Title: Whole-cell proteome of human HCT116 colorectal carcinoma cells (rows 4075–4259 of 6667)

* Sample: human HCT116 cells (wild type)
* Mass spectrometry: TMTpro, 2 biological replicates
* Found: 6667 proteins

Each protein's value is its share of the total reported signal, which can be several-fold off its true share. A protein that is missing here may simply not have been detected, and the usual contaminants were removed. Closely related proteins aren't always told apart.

4075. MGAT2, Alpha-1,6-mannosyl-glycoprotein 2-beta-N-acetylglucosaminyltransferase [Q10469]: 39 ppm
4076. ACP6, Lysophosphatidic acid phosphatase type 6 [Q9NPH0]: 39 ppm
4077. TMSB10, Thymosin beta-10 [P63313]: 39 ppm
4078. FANCA, Fanconi anemia group A protein [O15360]: 39 ppm
4079. ARHGAP4, Rho GTPase-activating protein 4 [P98171]: 39 ppm
4080. CLCC1, Chloride channel CLIC-like protein 1 [Q96S66]: 39 ppm
4081. VPS18, Vacuolar protein sorting-associated protein 18 homolog [Q9P253]: 39 ppm
4082. KDM2A, Lysine-specific demethylase 2A [Q9Y2K7]: 39 ppm
4083. NHEJ1, Non-homologous end-joining factor 1 [Q9H9Q4]: 39 ppm
4084. BCL2L12, Bcl-2-like protein 12 [Q9HB09]: 39 ppm
4085. LAMP1, Lysosome-associated membrane glycoprotein 1 [P11279]: 39 ppm
4086. GSK3A, Glycogen synthase kinase-3 alpha [P49840]: 39 ppm
4087. DNTTIP1, Deoxynucleotidyltransferase terminal-interacting protein 1 [Q9H147]: 39 ppm
4088. NDUFS7, NADH dehydrogenase [ubiquinone] iron-sulfur protein 7, mitochondrial [O75251]: 39 ppm
4089. CUEDC2, CUE domain-containing protein 2 [Q9H467]: 39 ppm
4090. COQ5, 2-methoxy-6-polyprenyl-1,4-benzoquinol methylase, mitochondrial [Q5HYK3]: 39 ppm
4091. COX7A2, Cytochrome c oxidase subunit 7A2, mitochondrial [P14406]: 39 ppm
4092. APC, Adenomatous polyposis coli protein [P25054]: 39 ppm
4093. ENSA, Alpha-endosulfine [O43768]: 39 ppm
4094. CEP85, Centrosomal protein of 85 kDa [Q6P2H3]: 39 ppm
4095. TUBB4A, Tubulin beta-4A chain [P04350]: 39 ppm
4096. PIKFYVE, 1-phosphatidylinositol 3-phosphate 5-kinase [Q9Y2I7]: 39 ppm
4097. PIGA, Phosphatidylinositol N-acetylglucosaminyltransferase subunit A [P37287]: 39 ppm
4098. DPP8, Dipeptidyl peptidase 8 [Q6V1X1]: 39 ppm
4099. KIAA0319L, Dyslexia-associated protein KIAA0319-like protein [Q8IZA0]: 39 ppm
4100. BCKDHB, 2-oxoisovalerate dehydrogenase subunit beta, mitochondrial [P21953]: 39 ppm
4101. MEMO1, Protein MEMO1 [Q9Y316]: 39 ppm
4102. MLYCD, Malonyl-CoA decarboxylase, mitochondrial [O95822]: 38 ppm
4103. GPALPP1, GPALPP motifs-containing protein 1 [Q8IXQ4]: 38 ppm
4104. RDH14, Retinol dehydrogenase 14 [Q9HBH5]: 38 ppm
4105. PYM1, Partner of Y14 and mago [Q9BRP8]: 38 ppm
4106. TMED4, Transmembrane emp24 domain-containing protein 4 [Q7Z7H5]: 38 ppm
4107. UQCRH, Cytochrome b-c1 complex subunit 6, mitochondrial [P07919]: 38 ppm
4108. MTHFS, 5-formyltetrahydrofolate cyclo-ligase [P49914]: 38 ppm
4109. DHRS3, Short-chain dehydrogenase/reductase 3 [O75911]: 38 ppm
4110. MECP2, Methyl-CpG-binding protein 2 [P51608]: 38 ppm
4111. PGM2L1, Glucose 1,6-bisphosphate synthase [Q6PCE3]: 38 ppm
4112. EXOG, Nuclease EXOG, mitochondrial [Q9Y2C4]: 38 ppm
4113. SEPTIN8, Septin-8 [Q92599]: 38 ppm
4114. OPTN, Optineurin [Q96CV9]: 38 ppm
4115. WAC, WW domain-containing adapter protein with coiled-coil [Q9BTA9]: 38 ppm
4116. TRMT11, tRNA (guanine(10)-N(2))-methyltransferase TRMT11 [Q7Z4G4]: 38 ppm
4117. UBE2C, Ubiquitin-conjugating enzyme E2 C [O00762]: 38 ppm
4118. DTX3L, E3 ubiquitin-protein ligase DTX3L [Q8TDB6]: 38 ppm
4119. SPG11, Spatacsin [Q96JI7]: 38 ppm
4120. CNKSR1, Connector enhancer of kinase suppressor of ras 1 [Q969H4]: 38 ppm
4121. TSPAN15, Tetraspanin-15 [O95858]: 38 ppm
4122. WASF1, Actin-binding protein WASF1 [Q92558]: 38 ppm
4123. CORO1A, Coronin-1A [P31146]: 38 ppm
4124. FEM1B, Protein fem-1 homolog B [Q9UK73]: 38 ppm
4125. GPC4, Glypican-4 [O75487]: 38 ppm
4126. SQSTM1, Sequestosome-1 [Q13501]: 38 ppm
4127. RIOK1, Serine/threonine-protein kinase RIO1 [Q9BRS2]: 38 ppm
4128. PTRHD1, Putative peptidyl-tRNA hydrolase PTRHD1 [Q6GMV3]: 38 ppm
4129. DNAJC10, DnaJ homolog subfamily C member 10 [Q8IXB1]: 38 ppm
4130. MTCH2, Mitochondrial carrier homolog 2 [Q9Y6C9]: 38 ppm
4131. ETFDH, Electron transfer flavoprotein-ubiquinone oxidoreductase, mitochondrial [Q16134]: 38 ppm
4132. MMP15, Matrix metalloproteinase-15 [P51511]: 38 ppm
4133. ERLEC1, Endoplasmic reticulum lectin 1 [Q96DZ1]: 38 ppm
4134. MBOAT7, Membrane-bound acylglycerophosphatidylinositol O-acyltransferase MBOAT7 [Q96N66]: 38 ppm
4135. CRELD2, Protein disulfide isomerase CRELD2 [Q6UXH1]: 38 ppm
4136. CCNK, Cyclin-K [O75909]: 38 ppm
4137. IRF2BP2, Interferon regulatory factor 2-binding protein 2 [Q7Z5L9]: 38 ppm
4138. EXT2, Exostosin-2 [Q93063]: 38 ppm
4139. OSGEP, tRNA N6-adenosine threonylcarbamoyltransferase [Q9NPF4]: 38 ppm
4140. FAAH, Fatty-acid amide hydrolase 1 [O00519]: 38 ppm
4141. BRD8, Bromodomain-containing protein 8 [Q9H0E9]: 38 ppm
4142. HID1, Protein HID1 [Q8IV36]: 38 ppm
4143. TJAP1, Tight junction-associated protein 1 [Q5JTD0]: 38 ppm
4144. RAB29, Ras-related protein Rab-7L1 [O14966]: 38 ppm
4145. RTTN, Rotatin [Q86VV8]: 38 ppm
4146. RAD51C, DNA repair protein RAD51 homolog 3 [O43502]: 38 ppm
4147. PATL1, Protein PAT1 homolog 1 [Q86TB9]: 38 ppm
4148. PDF, Peptide deformylase, mitochondrial [Q9HBH1]: 38 ppm
4149. STK4, Serine/threonine-protein kinase 4 [Q13043]: 38 ppm
4150. TGS1, Trimethylguanosine synthase [Q96RS0]: 38 ppm
4151. ANO6, Anoctamin-6 [Q4KMQ2]: 38 ppm
4152. NDUFA11, NADH dehydrogenase [ubiquinone] 1 alpha subcomplex subunit 11 [Q86Y39]: 38 ppm
4153. YIPF4, Protein YIPF4 [Q9BSR8]: 38 ppm
4154. PDSS1, All trans-polyprenyl-diphosphate synthase PDSS1 [Q5T2R2]: 37 ppm
4155. PHF23, PHD finger protein 23 [Q9BUL5]: 37 ppm
4156. ZDHHC5, Palmitoyltransferase ZDHHC5 [Q9C0B5]: 37 ppm
4157. ATM, Serine-protein kinase ATM [Q13315]: 37 ppm
4158. HASPIN, Serine/threonine-protein kinase haspin [Q8TF76]: 37 ppm
4159. UEVLD, Ubiquitin-conjugating enzyme E2 variant 3 [Q8IX04]: 37 ppm
4160. MRPL55, Large ribosomal subunit protein mL55 [Q7Z7F7]: 37 ppm
4161. POLI, DNA polymerase iota [Q9UNA4]: 37 ppm
4162. MTMR1, Phosphatidylinositol-3-phosphate phosphatase MTMR1 [Q13613]: 37 ppm
4163. RWDD1, RWD domain-containing protein 1 [Q9H446]: 37 ppm
4164. SRC, Proto-oncogene tyrosine-protein kinase Src [P12931]: 37 ppm
4165. EDRF1, Erythroid differentiation-related factor 1 [Q3B7T1]: 37 ppm
4166. PLEKHG3, Pleckstrin homology domain-containing family G member 3 [A1L390]: 37 ppm
4167. GTF2A2, Transcription initiation factor IIA subunit 2 [P52657]: 37 ppm
4168. CYB5R1, NADH-cytochrome b5 reductase 1 [Q9UHQ9]: 37 ppm
4169. RSRC2, Arginine/serine-rich coiled-coil protein 2 [Q7L4I2]: 37 ppm
4170. PRKCZ, Protein kinase C zeta type [Q05513]: 37 ppm
4171. LIMD1, LIM domain-containing protein 1 [Q9UGP4]: 37 ppm
4172. BABAM1, BRISC and BRCA1-A complex member 1 [Q9NWV8]: 37 ppm
4173. ZCCHC9, Zinc finger CCHC domain-containing protein 9 [Q8N567]: 37 ppm
4174. STX3, Syntaxin-3 [Q13277]: 37 ppm
4175. RNF114, E3 ubiquitin-protein ligase RNF114 [Q9Y508]: 37 ppm
4176. LIMS1, LIM and senescent cell antigen-like-containing domain protein 1 [P48059]: 37 ppm
4177. ZNF281, Zinc finger protein 281 [Q9Y2X9]: 37 ppm
4178. RFT1, Man(5)GlcNAc(2)-PP-dolichol translocation protein RFT1 [Q96AA3]: 37 ppm
4179. PLXND1, Plexin-D1 [Q9Y4D7]: 37 ppm
4180. TDP1, Tyrosyl-DNA phosphodiesterase 1 [Q9NUW8]: 37 ppm
4181. CHMP6, Charged multivesicular body protein 6 [Q96FZ7]: 37 ppm
4182. PRKACA, cAMP-dependent protein kinase catalytic subunit alpha [P17612]: 37 ppm
4183. BET1, BET1 homolog [O15155]: 37 ppm
4184. AMBRA1, Activating molecule in BECN1-regulated autophagy protein 1 [Q9C0C7]: 37 ppm
4185. AK6, Adenylate kinase isoenzyme 6 [Q9Y3D8]: 37 ppm
4186. PITPNM1, Membrane-associated phosphatidylinositol transfer protein 1 [O00562]: 37 ppm
4187. MTMR12, Myotubularin-related protein 12 [Q9C0I1]: 37 ppm
4188. MARCHF5, E3 ubiquitin-protein ligase MARCHF5 [Q9NX47]: 37 ppm
4189. STBD1, Starch-binding domain-containing protein 1 [O95210]: 37 ppm
4190. HLA-C, HLA class I histocompatibility antigen, C alpha chain [P10321]: 37 ppm
4191. PYCR3, Pyrroline-5-carboxylate reductase 3 [Q53H96]: 37 ppm
4192. MIS18A, Protein Mis18-alpha [Q9NYP9]: 37 ppm
4193. RXRB, Retinoic acid receptor RXR-beta [P28702]: 37 ppm
4194. PRRC2B, Protein PRRC2B [Q5JSZ5]: 37 ppm
4195. PAXX, Protein PAXX [Q9BUH6]: 37 ppm
4196. CCDC174, Coiled-coil domain-containing protein 174 [Q6PII3]: 37 ppm
4197. LIG4, DNA ligase 4 [P49917]: 37 ppm
4198. ESPL1, Separin [Q14674]: 37 ppm
4199. HS1BP3, HCLS1-binding protein 3 [Q53T59]: 37 ppm
4200. MBD1, Methyl-CpG-binding domain protein 1 [Q9UIS9]: 36 ppm
4201. SLC2A1, Solute carrier family 2, facilitated glucose transporter member 1 [P11166]: 36 ppm
4202. SPRYD4, SPRY domain-containing protein 4 [Q8WW59]: 36 ppm
4203. CAMK1, Calcium/calmodulin-dependent protein kinase type 1 [Q14012]: 36 ppm
4204. GATD1, Glutamine amidotransferase-like class 1 domain-containing protein 1 [Q8NB37]: 36 ppm
4205. TANK, TRAF family member-associated NF-kappa-B activator [Q92844]: 36 ppm
4206. CHD8, Chromodomain-helicase-DNA-binding protein 8 [Q9HCK8]: 36 ppm
4207. DAD1, Dolichyl-diphosphooligosaccharide--protein glycosyltransferase subunit DAD1 [P61803]: 36 ppm
4208. RAB20, Ras-related protein Rab-20 [Q9NX57]: 36 ppm
4209. PIGS, GPI-anchor transamidase component PIGS [Q96S52]: 36 ppm
4210. MRPL34, Large ribosomal subunit protein bL34m [Q9BQ48]: 36 ppm
4211. VPS13A, Intermembrane lipid transfer protein VPS13A [Q96RL7]: 36 ppm
4212. NAGLU, Alpha-N-acetylglucosaminidase [P54802]: 36 ppm
4213. HAUS6, HAUS augmin-like complex subunit 6 [Q7Z4H7]: 36 ppm
4214. ZC3H4, Zinc finger CCCH domain-containing protein 4 [Q9UPT8]: 36 ppm
4215. MRPS34, Small ribosomal subunit protein mS34 [P82930]: 36 ppm
4216. SFXN4, Sideroflexin-4 [Q6P4A7]: 36 ppm
4217. SLC30A9, Proton-coupled zinc antiporter SLC30A9, mitochondrial [Q6PML9]: 36 ppm
4218. SLC4A2, Anion exchange protein 2 [P04920]: 36 ppm
4219. CDC25C, M-phase inducer phosphatase 3 [P30307]: 36 ppm
4220. HSD17B8, (3R)-3-hydroxyacyl-CoA dehydrogenase [Q92506]: 36 ppm
4221. PEF1, Peflin [Q9UBV8]: 36 ppm
4222. TFDP1, Transcription factor Dp-1 [Q14186]: 36 ppm
4223. RAB3IL1, Guanine nucleotide exchange factor for Rab-3A [Q8TBN0]: 36 ppm
4224. DCAF6, DDB1- and CUL4-associated factor 6 [Q58WW2]: 36 ppm
4225. ZNFX1, NFX1-type zinc finger-containing protein 1 [Q9P2E3]: 36 ppm
4226. TM7SF2, Delta(14)-sterol reductase TM7SF2 [O76062]: 36 ppm
4227. LARP1B, La-related protein 1B [Q659C4]: 36 ppm
4228. TMCO4, Transmembrane and coiled-coil domain-containing protein 4 [Q5TGY1]: 36 ppm
4229. FAM20B, Glycosaminoglycan xylosylkinase [O75063]: 36 ppm
4230. MAN1B1, Endoplasmic reticulum mannosyl-oligosaccharide 1,2-alpha-mannosidase [Q9UKM7]: 36 ppm
4231. ISY1, Pre-mRNA-splicing factor ISY1 homolog [Q9ULR0]: 36 ppm
4232. GTF2H2, General transcription factor IIH subunit 2 [Q13888]: 36 ppm
4233. PTAR1, Protein prenyltransferase alpha subunit repeat-containing protein 1 [Q7Z6K3]: 36 ppm
4234. BCKDHA, 2-oxoisovalerate dehydrogenase subunit alpha, mitochondrial [P12694]: 36 ppm
4235. GOLGA7, Golgin subfamily A member 7 [Q7Z5G4]: 36 ppm
4236. SYNRG, Synergin gamma [Q9UMZ2]: 36 ppm
4237. GOLGA1, Golgin subfamily A member 1 [Q92805]: 36 ppm
4238. CCNA2, Cyclin-A2 [P20248]: 36 ppm
4239. MTA3, Metastasis-associated protein MTA3 [Q9BTC8]: 36 ppm
4240. SCAMP3, Secretory carrier-associated membrane protein 3 [O14828]: 36 ppm
4241. STIM2, Stromal interaction molecule 2 [Q9P246]: 36 ppm
4242. PURB, Transcriptional regulator protein Pur-beta [Q96QR8]: 36 ppm
4243. RHOA, Transforming protein RhoA [P61586]: 36 ppm
4244. NLRX1, NLR family member X1 [Q86UT6]: 36 ppm
4245. COQ7, NADPH-dependent 3-demethoxyubiquinone 3-hydroxylase, mitochondrial [Q99807]: 36 ppm
4246. LIN7C, Protein lin-7 homolog C [Q9NUP9]: 36 ppm
4247. SLC6A6, Sodium- and chloride-dependent taurine transporter [P31641]: 36 ppm
4248. SLC33A1, Acetyl-coenzyme A transporter 1 [O00400]: 36 ppm
4249. WDR41, WD repeat-containing protein 41 [Q9HAD4]: 36 ppm
4250. IRS1, Insulin receptor substrate 1 [P35568]: 36 ppm
4251. SGPP1, Sphingosine-1-phosphate phosphatase 1 [Q9BX95]: 36 ppm
4252. BRMS1, Breast cancer metastasis-suppressor 1 [Q9HCU9]: 36 ppm
4253. RABEP2, Rab GTPase-binding effector protein 2 [Q9H5N1]: 36 ppm
4254. LCLAT1, Lysocardiolipin acyltransferase 1 [Q6UWP7]: 35 ppm
4255. TIAM1, Rho guanine nucleotide exchange factor TIAM1 [Q13009]: 35 ppm
4256. ELL, RNA polymerase II elongation factor ELL [P55199]: 35 ppm
4257. PTPRA, Receptor-type tyrosine-protein phosphatase alpha [P18433]: 35 ppm
4258. ZNF687, Zinc finger protein 687 [Q8N1G0]: 35 ppm
4259. FAM107B, Protein FAM107B [Q9H098]: 35 ppm